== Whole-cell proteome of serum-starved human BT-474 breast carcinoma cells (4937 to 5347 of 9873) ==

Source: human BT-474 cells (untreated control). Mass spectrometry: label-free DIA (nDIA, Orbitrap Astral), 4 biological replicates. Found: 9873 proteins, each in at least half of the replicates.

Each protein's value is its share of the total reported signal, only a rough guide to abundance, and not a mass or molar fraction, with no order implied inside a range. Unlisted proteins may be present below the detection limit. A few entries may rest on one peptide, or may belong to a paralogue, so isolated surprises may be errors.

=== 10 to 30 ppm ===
- AAK1 – AP2-associated protein kinase 1
- ABCB6 – ATP-binding cassette sub-family B member 6
- ABCB8 – Mitochondrial potassium channel ATP-binding subunit
- ABCC1 – Multidrug resistance-associated protein 1
- ACADS – Short-chain specific acyl-CoA dehydrogenase, mitochondrial
- ADA – Adenosine deaminase
- ADAM15 – Disintegrin and metalloproteinase domain-containing protein 15
- ADAP1 – Arf-GAP with dual PH domain-containing protein 1
- ADGRG1 – Adhesion G-protein coupled receptor G1
- AFTPH – Aftiphilin
- AGPAT5 – 1-acyl-sn-glycerol-3-phosphate acyltransferase epsilon
- AHCYL2 – Adenosylhomocysteinase 3
- AIF1L – Allograft inflammatory factor 1-like
- AMMECR1 – Nuclear protein AMMECR1
- ANKEF1 – Ankyrin repeat and EF-hand domain-containing protein 1
- ANKRD40CL – Putative ANKRD40 C-terminal-like protein
- AP3M2 – AP-3 complex subunit mu-2
- ARHGEF10L – Rho guanine nucleotide exchange factor 10-like protein
- ARIH2 – E3 ubiquitin-protein ligase ARIH2
- ARL6IP1 – ADP-ribosylation factor-like protein 6-interacting protein 1
- ARMH3 – Armadillo-like helical domain-containing protein 3
- ARRB2 – Beta-arrestin-2
- AS3MT – Arsenite methyltransferase
- ASB9 – Ankyrin repeat and SOCS box protein 9
- ATCAY – Caytaxin
- ATG101 – Autophagy-related protein 101
- ATG2B – Autophagy-related protein 2 homolog B
- ATL1 – Atlastin-1
- BBX – HMG box transcription factor BBX
- BCAP29 – B-cell receptor-associated protein 29
- BCL9L – B-cell CLL/lymphoma 9-like protein
- BEND3 – BEN domain-containing protein 3
- BIRC2 – Baculoviral IAP repeat-containing protein 2
- BLTP2 – Bridge-like lipid transfer protein family member 2
- BRWD1 – Bromodomain and WD repeat-containing protein 1
- BSPRY – B box and SPRY domain-containing protein
- BUD13 – BUD13 homolog
- C14orf119 – Uncharacterized protein C14orf119
- C15orf40 – UPF0235 protein C15orf40
- C3orf38 – Uncharacterized protein C3orf38
- C9orf78 – Splicing factor C9orf78
- CAMSAP1 – Calmodulin-regulated spectrin-associated protein 1
- CAPG – Macrophage-capping protein
- CAPN15 – Calpain-15
- CC2D1B – Coiled-coil and C2 domain-containing protein 1B
- CCM2 – Cerebral cavernous malformations 2 protein
- CCNA2 – Cyclin-A2
- CD46 – Membrane cofactor protein
- CD58 – Lymphocyte function-associated antigen 3
- CD59 – CD59 glycoprotein
- CDC20 – Cell division cycle protein 20 homolog
- CDC42EP2 – Cdc42 effector protein 2
- CDC42SE1 – CDC42 small effector protein 1
- CDC45 – Cell division control protein 45 homolog
- CDK13 – Cyclin-dependent kinase 13
- CDK5RAP1 – Mitochondrial tRNA methylthiotransferase CDK5RAP1
- CDK6 – Cyclin-dependent kinase 6
- CEBPB – CCAAT/enhancer-binding protein beta
- CENPB – Major centromere autoantigen B
- CERS6 – Ceramide synthase 6
- CHAF1A – Chromatin assembly factor 1 subunit A
- CHCHD6 – MICOS complex subunit MIC25
- CHDH – Choline dehydrogenase, mitochondrial
- CLEC16A – Protein CLEC16A
- CNBP – CCHC-type zinc finger nucleic acid binding protein
- COMMD1 – COMM domain-containing protein 1
- COMTD1 – Catechol O-methyltransferase domain-containing protein 1
- COQ3 – Ubiquinone biosynthesis O-methyltransferase, mitochondrial
- COQ6 – Ubiquinone biosynthesis monooxygenase COQ6, mitochondrial
- COX7C – Cytochrome c oxidase subunit 7C, mitochondrial
- CRELD2 – Protein disulfide isomerase CRELD2
- CROT – Peroxisomal carnitine O-octanoyltransferase
- CRTC2 – CREB-regulated transcription coactivator 2
- CSRP2 – Cysteine and glycine-rich protein 2
- CTCF – Transcriptional repressor CTCF
- CTTNBP2NL – CTTNBP2 N-terminal-like protein
- CTU1 – Cytoplasmic tRNA 2-thiolation protein 1
- CTU2 – Cytoplasmic tRNA 2-thiolation protein 2
- CUTC – Copper homeostasis protein cutC homolog
- CXXC1 – CXXC-type zinc finger protein 1
- CYBA – Cytochrome b-245 light chain
- CYP20A1 – Cytochrome P450 20A1
- DCLK1 – Serine/threonine-protein kinase DCLK1
- DCP1A – mRNA-decapping enzyme 1A
- DCUN1D4 – DCN1-like protein 4
- DDR1 – Epithelial discoidin domain-containing receptor 1
- DDX55 – ATP-dependent RNA helicase DDX55
- DFFB – DNA fragmentation factor subunit beta
- DGAT1 – Diacylglycerol O-acyltransferase 1
- DHX33 – ATP-dependent RNA helicase DHX33
- DICER1 – Endoribonuclease Dicer
- DMAC1 – Distal membrane-arm assembly complex protein 1
- DMXL1 – DmX-like protein 1
- DNLZ – DNL-type zinc finger protein
- DOLPP1 – Dolichyldiphosphatase 1
- DPCD – Protein DPCD
- DTNA – Dystrobrevin alpha
- DUS1L – tRNA-dihydrouridine(16/17) synthase [NAD(P)(+)]-like
- DVL2 – Segment polarity protein dishevelled homolog DVL-2
- DVL3 – Segment polarity protein dishevelled homolog DVL-3
- DYNC2I2 – Cytoplasmic dynein 2 intermediate chain 2
- E2F6 – Transcription factor E2F6
- EGLN1 – Egl nine homolog 1
- ELOVL1 – Very long chain fatty acid elongase 1
- ELP4 – Elongator complex protein 4
- EP300 – Histone acetyltransferase p300
- EPB41 – Protein 4.1
- EPG5 – Ectopic P granules protein 5 homolog
- EPHB3 – Ephrin type-B receptor 3
- ERCC4 – DNA repair endonuclease XPF
- ERI1 – 3'-5' exoribonuclease 1
- FADS1 – Acyl-CoA (8-3)-desaturase
- FAIM – Fas apoptotic inhibitory molecule 1
- FAM133A – Protein FAM133A
- FAM20B – Glycosaminoglycan xylosylkinase
- FAM241A – Uncharacterized protein FAM241A
- FAM32A – Protein FAM32A
- FAM83B – Protein FAM83B
- FHIP2B – FHF complex subunit HOOK-interacting protein 2B
- FLYWCH1 – FLYWCH-type zinc finger-containing protein 1
- FRMD8 – FERM domain-containing protein 8
- FRYL – Protein furry homolog-like
- FUCA2 – Plasma alpha-L-fucosidase
- G6PC3 – Glucose-6-phosphatase 3
- GALNT6 – Polypeptide N-acetylgalactosaminyltransferase 6
- GCC2 – GRIP and coiled-coil domain-containing protein 2
- GDAP2 – Ganglioside-induced differentiation-associated protein 2
- GEMIN8 – Gem-associated protein 8
- GET1 – Guided entry of tail-anchored proteins factor 1
- GIT2 – ARF GTPase-activating protein GIT2
- GNA12 – Guanine nucleotide-binding protein subunit alpha-12
- GORASP1 – Golgi reassembly-stacking protein 1
- GPC1 – Glypican-1
- GPR108 – Protein GPR108
- GPS2 – G protein pathway suppressor 2
- GRAMD4 – GRAM domain-containing protein 4
- GRB10 – Growth factor receptor-bound protein 10
- GTF2H3 – General transcription factor IIH subunit 3
- GTPBP3 – 5-taurinomethyluridine-[tRNA] synthase subunit GTPB3, mitochondrial
- GXYLT1 – Glucoside xylosyltransferase 1
- H2BC20P/H2BC19P – Putative histone H2B type 2-C
- HGD – Homogentisate 1,2-dioxygenase
- HIRIP3 – HIRA-interacting protein 3
- HOMER3 – Homer protein homolog 3
- HRAS – GTPase HRas
- HS2ST1 – Heparan sulfate 2-O-sulfotransferase 1
- IER3IP1 – Immediate early response 3-interacting protein 1
- IFI30 – Gamma-interferon-inducible lysosomal thiol reductase
- IFI35 – Interferon-induced 35 kDa protein
- IFIT5 – Interferon-induced protein with tetratricopeptide repeats 5
- IGSF8 – Immunoglobulin superfamily member 8
- INPP5K – Inositol polyphosphate 5-phosphatase K
- INSR – Insulin receptor
- IRAK1 – Interleukin-1 receptor-associated kinase 1
- ITM2B – Integral membrane protein 2B
- ITPKC – Inositol-trisphosphate 3-kinase C
- JUNB – Transcription factor JunB
- KANK2 – KN motif and ankyrin repeat domain-containing protein 2
- KCTD15 – BTB/POZ domain-containing protein KCTD15
- KCTD16 – BTB/POZ domain-containing protein KCTD16
- KDM1B – Lysine-specific histone demethylase 2
- KDM5D – Lysine-specific demethylase 5D
- KIAA1671 – Uncharacterized protein KIAA1671
- KIF15 – Kinesin-like protein KIF15
- KMT2A – Histone-lysine N-methyltransferase 2A
- KMT2C – Histone-lysine N-methyltransferase 2C
- KRT35 – Keratin, type I cuticular Ha5
- LAMC1 – Laminin subunit gamma-1
- LATS1 – Serine/threonine-protein kinase LATS1
- LDAF1 – Lipid droplet assembly factor 1
- LDLRAP1 – Low density lipoprotein receptor adapter protein 1
- LGMN – Legumain
- LLGL1 – Lethal(2) giant larvae protein homolog 1
- LRCH3 – DISP complex protein LRCH3
- LRRC8E – Volume-regulated anion channel subunit LRRC8E
- LUZP1 – Leucine zipper protein 1
- MAN1A2 – Mannosyl-oligosaccharide 1,2-alpha-mannosidase IB
- MAP3K2 – Mitogen-activated protein kinase kinase kinase 2
- MAP3K7 – Mitogen-activated protein kinase kinase kinase 7
- MAPK15 – Mitogen-activated protein kinase 15
- MAPKAPK2 – MAP kinase-activated protein kinase 2
- MAPKAPK3 – MAP kinase-activated protein kinase 3
- MBD1 – Methyl-CpG-binding domain protein 1
- MCM3AP – Germinal-center associated nuclear protein
- MCUB – Calcium uniporter regulatory subunit MCUb, mitochondrial
- MDK – Midkine
- MED11 – Mediator of RNA polymerase II transcription subunit 11
- MED19 – Mediator of RNA polymerase II transcription subunit 19
- MED27 – Mediator of RNA polymerase II transcription subunit 27
- MICAL1 – [F-actin]-monooxygenase MICAL1
- MICU1 – Calcium uptake protein 1, mitochondrial
- MINK1 – Misshapen-like kinase 1
- MIS12 – Protein MIS12 homolog
- MLLT6 – Protein AF-17
- MLST8 – Target of rapamycin complex subunit LST8
- MNAT1 – CDK-activating kinase assembly factor MAT1
- MPHOSPH6 – M-phase phosphoprotein 6
- MPRIP – Myosin phosphatase Rho-interacting protein
- MRFAP1 – MORF4 family-associated protein 1
- MRPL34 – Large ribosomal subunit protein bL34m
- MRPL35 – Large ribosomal subunit protein bL35m
- MRPL51 – Large ribosomal subunit protein mL51
- MRPS18C – Small ribosomal subunit protein bS18m
- MTARC1 – Mitochondrial amidoxime-reducing component 1
- MTARC2 – Mitochondrial amidoxime reducing component 2
- MTFR1L – Mitochondrial fission regulator 1-like
- MTHFR – Methylenetetrahydrofolate reductase (NADPH)
- MTHFSD – Methenyltetrahydrofolate synthase domain-containing protein
- MTMR12 – Myotubularin-related protein 12
- MTMR14 – Phosphatidylinositol-3,5-bisphosphate 3-phosphatase MTMR14
- MUCL1 – Mucin-like protein 1
- MYO1F – Unconventional myosin-If
- NAA16 – N-alpha-acetyltransferase 16, NatA auxiliary subunit
- NDE1 – Nuclear distribution protein nudE homolog 1
- NEBL – Nebulette
- NEDD1 – Protein NEDD1
- NFIB – Nuclear factor 1 B-type
- NFKB2 – Nuclear factor NF-kappa-B p100 subunit
- NISCH – Nischarin
- NOTCH4 – Neurogenic locus notch homolog protein 4
- NPC1 – NPC intracellular cholesterol transporter 1
- NRK – Nik-related protein kinase
- NRP1 – Neuropilin-1
- NSMAF – Protein FAN
- NSMCE3 – Non-structural maintenance of chromosomes element 3 homolog
- NSUN4 – 5-cytosine rRNA methyltransferase NSUN4
- NT5C – 5'(3')-deoxyribonucleotidase, cytosolic type
- NT5DC3 – 5'-nucleotidase domain-containing protein 3
- OSBP2 – Oxysterol-binding protein 2
- OSBPL1A – Oxysterol-binding protein-related protein 1
- OSBPL5 – Oxysterol-binding protein-related protein 5
- PACS2 – Phosphofurin acidic cluster sorting protein 2
- PAPSS2 – Bifunctional 3'-phosphoadenosine 5'-phosphosulfate synthase 2
- PARP14 – Protein mono-ADP-ribosyltransferase PARP14
- PARP2 – Poly [ADP-ribose] polymerase 2
- PARP4 – Protein mono-ADP-ribosyltransferase PARP4
- PARS2 – Probable proline--tRNA ligase, mitochondrial
- PATJ – InaD-like protein
- PCBD2 – Pterin-4-alpha-carbinolamine dehydratase 2
- PCGF6 – Polycomb group RING finger protein 6
- PCNT – Pericentrin
- PDRG1 – p53 and DNA damage-regulated protein 1
- PDSS2 – All trans-polyprenyl-diphosphate synthase PDSS2
- PEDS1 – Plasmanylethanolamine desaturase 1
- PEX16 – Peroxisomal membrane protein PEX16
- PGGT1B – Geranylgeranyl transferase type-1 subunit beta
- PHC2 – Polyhomeotic-like protein 2
- PHF10 – PHD finger protein 10
- PHLDB2 – Pleckstrin homology-like domain family B member 2
- PHYKPL – 5-phosphohydroxy-L-lysine phospho-lyase
- PI4K2A – Phosphatidylinositol 4-kinase type 2-alpha
- PIK3R2 – Phosphatidylinositol 3-kinase regulatory subunit beta
- PKMYT1 – Membrane-associated tyrosine- and threonine-specific cdc2-inhibitory kinase
- PKP4 – Plakophilin-4
- PLEKHA5 – Pleckstrin homology domain-containing family A member 5
- PLGRKT – Plasminogen receptor (KT)
- PLXNA1 – Plexin-A1
- PMS1 – PMS1 protein homolog 1
- PNKD – Probable thioesterase PNKD
- POGK – Pogo transposable element with KRAB domain
- POLB – DNA polymerase beta
- POLG2 – DNA polymerase subunit gamma-2
- POLR2J – DNA-directed RNA polymerase II subunit RPB11-a
- POLR3B – DNA-directed RNA polymerase III subunit RPC2
- PPDPF – Pancreatic progenitor cell differentiation and proliferation factor
- PPM1F – Protein phosphatase 1F
- PPP1R13B – Apoptosis-stimulating of p53 protein 1
- PPP1R21 – Protein phosphatase 1 regulatory subunit 21
- PPP1R37 – Protein phosphatase 1 regulatory subunit 37
- PPP4R3B – Serine/threonine-protein phosphatase 4 regulatory subunit 3B
- PRDM10 – PR domain zinc finger protein 10
- PRKAR1B – cAMP-dependent protein kinase type I-beta regulatory subunit
- PRKRIP1 – PRKR-interacting protein 1
- PRLR – Prolactin receptor
- PRMT7 – Protein arginine N-methyltransferase 7
- PROM2 – Prominin-2
- PTPRG – Receptor-type tyrosine-protein phosphatase gamma
- QPCTL – Glutaminyl-peptide cyclotransferase-like protein
- RAB19 – Ras-related protein Rab-19
- RAB1C – Putative Ras-related protein Rab-1C
- RAB23 – Ras-related protein Rab-23
- RAB4A – Ras-related protein Rab-4A
- RAC2 – Ras-related C3 botulinum toxin substrate 2
- RALBP1 – RalA-binding protein 1
- RANBP6 – Ran-binding protein 6
- RBBP8NL – RBBP8 N-terminal-like protein
- RBCK1 – RanBP-type and C3HC4-type zinc finger-containing protein 1
- RBMS1 – RNA-binding motif, single-stranded-interacting protein 1
- REPIN1 – DNA-binding protein REPIN1
- RETREG2 – Reticulophagy regulator 2
- RGL2 – Ral guanine nucleotide dissociation stimulator-like 2
- RGS10 – Regulator of G-protein signaling 10
- RHPN2 – Rhophilin-2
- RMI2 – RecQ-mediated genome instability protein 2
- RNF126 – E3 ubiquitin-protein ligase RNF126
- RPUSD3 – Mitochondrial mRNA pseudouridine synthase RPUSD3
- RSL24D1 – Probable ribosome biogenesis protein RLP24
- RUFY2 – RUN and FYVE domain-containing protein 2
- RXRB – Retinoic acid receptor RXR-beta
- SAC3D1 – SAC3 domain-containing protein 1
- SAPCD2 – Suppressor APC domain-containing protein 2
- SCGN – Secretagogin
- SELENOI – Ethanolaminephosphotransferase 1
- SELENOT – Thioredoxin reductase-like selenoprotein T
- SENP1 – Sentrin-specific protease 1
- SENP8 – Sentrin-specific protease 8
- SETD1A – Histone-lysine N-methyltransferase SETD1A
- SETD2 – Histone-lysine N-methyltransferase SETD2
- SFXN3 – Sideroflexin-3
- SGF29 – SAGA-associated factor 29
- SH3YL1 – SH3 domain-containing YSC84-like protein 1
- SHARPIN – Sharpin
- SIDT2 – SID1 transmembrane family member 2
- SIGIRR – Single Ig IL-1-related receptor
- SIPA1L1 – Signal-induced proliferation-associated 1-like protein 1
- SLC12A9 – Solute carrier family 12 member 9
- SLC25A19 – Mitochondrial thiamine pyrophosphate carrier
- SLC25A25 – Mitochondrial adenyl nucleotide antiporter SLC25A25
- SLC25A31 – ADP/ATP translocase 4
- SLC25A40 – Mitochondrial glutathione transporter SLC25A40
- SLC30A5 – Proton-coupled zinc antiporter SLC30A5
- SLC31A1 – High affinity copper uptake protein 1
- SLC35B1 – Solute carrier family 35 member B1
- SLC39A11 – Zinc transporter ZIP11
- SLC66A3 – Solute carrier family 66 member 3
- SMARCA2 – SWI/SNF-related matrix-associated actin-dependent regulator of chromatin subfamily A member 2
- SMARCD1 – SWI/SNF-related matrix-associated actin-dependent regulator of chromatin subfamily D member 1
- SMUG1 – Single-strand selective monofunctional uracil DNA glycosylase
- SORBS2 – Sorbin and SH3 domain-containing protein 2
- SORBS3 – Vinexin
- SPDL1 – Protein Spindly
- SPEN – Msx2-interacting protein
- SPPL2A – Signal peptide peptidase-like 2A
- SPRYD7 – SPRY domain-containing protein 7
- SRCAP – Helicase SRCAP
- SRR – Serine racemase
- STAC2 – SH3 and cysteine-rich domain-containing protein 2
- STARD13 – StAR-related lipid transfer protein 13
- STAT5A – Signal transducer and activator of transcription 5A
- STEAP3 – Metalloreductase STEAP3
- STS – Steryl-sulfatase
- STX3 – Syntaxin-3
- STXBP6 – Syntaxin-binding protein 6
- SULT1A1 – Sulfotransferase 1A1
- SYF2 – Pre-mRNA-splicing factor SYF2
- SYK – Tyrosine-protein kinase SYK
- SYNJ1 – Synaptojanin-1
- TADA1 – Transcriptional adapter 1
- TAF2 – Transcription initiation factor TFIID subunit 2
- TAF6 – Transcription initiation factor TFIID subunit 6
- TAX1BP1 – Tax1-binding protein 1
- TBC1D10A – TBC1 domain family member 10A
- TBC1D2B – TBC1 domain family member 2B
- TBCEL – Tubulin-specific chaperone cofactor E-like protein
- TDP2 – Tyrosyl-DNA phosphodiesterase 2
- TEFM – Transcription elongation factor, mitochondrial
- TEX261 – Protein TEX261
- THAP12 – 52 kDa repressor of the inhibitor of the protein kinase
- THG1L – Probable tRNA(His) guanylyltransferase
- TK2 – Thymidine kinase 2, mitochondrial
- TMEM135 – Transmembrane protein 135
- TMEM45B – Transmembrane protein 45B
- TNIP1 – TNFAIP3-interacting protein 1
- TNS1 – Tensin-1
- TOE1 – Target of EGR1 protein 1
- TOP3A – DNA topoisomerase 3-alpha
- TOX3 – TOX high mobility group box family member 3
- TSKS – Testis-specific serine kinase substrate
- TSSC4 – U5 small nuclear ribonucleoprotein TSSC4
- TTC17 – Tetratricopeptide repeat protein 17
- TTC5 – Tetratricopeptide repeat protein 5
- TTI2 – TELO2-interacting protein 2
- TTPAL – Alpha-tocopherol transfer protein-like
- TXNIP – Thioredoxin-interacting protein
- TYW5 – tRNA wybutosine-synthesizing protein 5
- UBAC1 – Ubiquitin-associated domain-containing protein 1
- UBB/UBC – Polyubiquitin-B
- UBE2E1 – Ubiquitin-conjugating enzyme E2 E1
- UBE2Q1 – Ubiquitin-conjugating enzyme E2 Q1
- UBP1 – Upstream-binding protein 1
- UCK1 – Uridine-cytidine kinase 1
- UEVLD – Ubiquitin-conjugating enzyme E2 variant 3
- UPF3B – Regulator of nonsense transcripts 3B
- UPRT – Uracil phosphoribosyltransferase homolog
- USP28 – Ubiquitin carboxyl-terminal hydrolase 28
- UTP14C – U3 small nucleolar RNA-associated protein 14 homolog C
- VMA12 – Vacuolar ATPase assembly protein VMA12
- VPS41 – Vacuolar protein sorting-associated protein 41 homolog
- VPS8 – Vacuolar protein sorting-associated protein 8 homolog
- WASHC3 – WASH complex subunit 3
- WDR45 – WD repeat domain phosphoinositide-interacting protein 4
- WDR45B – WD repeat domain phosphoinositide-interacting protein 3
- WDR89 – WD repeat-containing protein 89
- WEE1 – Wee1-like protein kinase
- WIPI2 – WD repeat domain phosphoinositide-interacting protein 2
- XYLT2 – Xylosyltransferase 2
- YAF2 – YY1-associated factor 2
- YEATS2 – YEATS domain-containing protein 2
- YJU2 – Splicing factor YJU2
- ZBTB10 – Zinc finger and BTB domain-containing protein 10
- ZC3HAV1L – Zinc finger CCCH-type antiviral protein 1-like
- ZGPAT – Zinc finger CCCH-type with G patch domain-containing protein
- ZMYM4 – Zinc finger MYM-type protein 4
- ZNF280C – Zinc finger protein 280C
- ZNF318 – Zinc finger protein 318
- ZNF385A – Zinc finger protein 385A
- ZNF512 – Zinc finger protein 512
- ZNF516 – Zinc finger protein 516
- ZNF592 – Zinc finger protein 592
- ZNF687 – Zinc finger protein 687
- ZNFX1 – NFX1-type zinc finger-containing protein 1